## VDAC3 Voltage-dependent anion-selective channel protein 3 in Gallus gallus

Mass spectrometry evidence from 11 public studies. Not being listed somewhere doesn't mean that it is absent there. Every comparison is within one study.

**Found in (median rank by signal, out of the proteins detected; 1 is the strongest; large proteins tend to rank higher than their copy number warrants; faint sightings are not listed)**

brain	rank 180 of 6300 (1 study)
chondrogenic micromass culture	rank 320 of 5900 (1 study)
midbrain	rank 390 of 5800 (1 study)
DT40 cells	rank 500 of 5100 (2 studies, 390 to 610)
embryonic fibroblasts	rank 390 of 2300 (1 study)
breast muscle	rank 520 of 1300 (1 study)
liver	rank 1300 of 5300 (1 study)
bursa of Fabricius (Gallus gallus with Reticuloendotheliosis virus)	rank 1500 of 5600 (1 study)

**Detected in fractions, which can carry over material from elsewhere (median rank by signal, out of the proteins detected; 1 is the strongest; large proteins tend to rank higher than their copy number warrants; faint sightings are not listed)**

pectoralis major muscle, sarcoplasmic reticulum	rank 300 of 1700 (1 study)

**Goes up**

day 15 vs day 1 of chondrogenic culture, in chondrogenic micromass cultures from chicken embryonic limb bud chondroprogenitor cells: 1.8x (n=3)
day 6 vs day 1 of chondrogenic culture, in chondrogenic micromass cultures from chicken embryonic limb bud chondroprogenitor cells: 1.6x (n=3)

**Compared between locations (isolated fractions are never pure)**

migrasomes (collagen) vs cell body, in Gallus gallus embryo cells: 2.8x higher (n=3)
migrasomes (trypsin) vs cell body, in Gallus gallus embryo cells: 4.1x higher (n=2)